Zmym5 (Zinc finger MYM-type protein 5) in Mus musculus [Q3U2E2]

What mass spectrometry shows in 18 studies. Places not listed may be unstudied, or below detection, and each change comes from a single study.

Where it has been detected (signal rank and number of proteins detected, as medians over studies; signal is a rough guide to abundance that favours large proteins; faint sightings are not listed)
• anterior presomitic mesoderm [no. 1800 of 7500 (1 study)]
• somites [no. 1900 of 7500 (1 study)]
• posterior presomitic mesoderm [no. 2200 of 7400 (1 study)]
• hepatoma cells [no. 2800 of 8600 (1 study)]
• E0771 cells [no. 4000 of 6000 (1 study)]
• embryonic stem cells [no. 4700 of 7000 (2 studies, 3900 to 5500)]
• glomeruli [no. 6700 of 9700 (1 study)]

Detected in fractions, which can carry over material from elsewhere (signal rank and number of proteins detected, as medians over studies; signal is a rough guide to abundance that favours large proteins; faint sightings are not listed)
• embryonic stem cells, chromatin [no. 1700 of 6100 (2 studies, 1100 to 2200)]

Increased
• CD3/CD28 stimulation for 48 h vs not stimulated, Foxk1 knockout, in CD8+ T cells from wild-type mice: 1.5× (n=4)
• wild-type C. rodentium-attached cells (6 dpi) vs uninfected, in EpCAM+ colonic epithelial cells sorted from distal colon of C57BL/6 mice: 2× (n=3)
• CRM12 C. rodentium-attached cells (6 dpi) vs uninfected, in EpCAM+ colonic epithelial cells sorted from distal colon of C57BL/6 mice: 2.6× (n=3)
• early pachytene vs zygotene spermatocytes, in sorted male germ cells from mouse testis: 1.7× (n=3)

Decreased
• TLR9 ligand added vs none, in wild-type B cells stimulated with anti-IgM and anti-CD40, in splenic CD23+ B cells from mice, purified and stimulated in vitro: 1.6× (n=4)
• TLR9 ligand added vs none, in Rock1 knockout B cells stimulated with anti-IgM and anti-CD40, in splenic CD23+ B cells from mice, purified and stimulated in vitro: 1.6× (n=4)
• early diplotene vs late pachytene spermatocytes, in sorted male germ cells from mouse testis: 2.2× (n=3)

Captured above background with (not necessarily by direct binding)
• HA-IKZF1 wild-type pull-down vs control cells pull-down, in anti-HA pull-downs from mouse B3 pre-B cells: quantified only in IKZF1 wild type (n=3)
• BirA*-LSD1 pull-down vs BirA*-NLS, before retinoic acid, in streptavidin pull-downs from mouse embryonic stem cells stably expressing BirA* fusion proteins: 16× (n=4)
• BirA*-LSD1 pull-down vs BirA*-NLS, retinoic acid for 24 h, in streptavidin pull-downs from mouse embryonic stem cells stably expressing BirA* fusion proteins: 20× (n=4)
• BirA*-LSD1 pull-down vs BirA*-NLS, retinoic acid for 66 h, in streptavidin pull-downs from mouse embryonic stem cells stably expressing BirA* fusion proteins: 16× (n=4)
• ADNP-Avi-3xFLAG pull-down vs untagged control, in streptavidin pull-downs from mouse embryonic stem cells: quantified only in ADNP bait (n=3)
• ADNP-3xFLAG-V5 pull-down vs untagged parental control, in tag pull-downs from mouse embryonic stem cells: quantified only in ADNP WT (n=3)
• TELS1-V5-GFP induced pull-down vs uninduced control pull-down, in GFP-trap pull-downs from mouse embryonic stem cells carrying inducible TELS1-V5-GFP: 9.3× (n=2)

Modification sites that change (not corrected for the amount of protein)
• S188 phosphorylation (Q3U2E2): p38a deletion (4-hydroxytamoxifen) vs ethanol vehicle, in mouse mammary tumour cells with a conditional p38a (Mapk14) allele, SILAC-labelled cultures, phosphopeptide-enriched: 2× higher (n=7)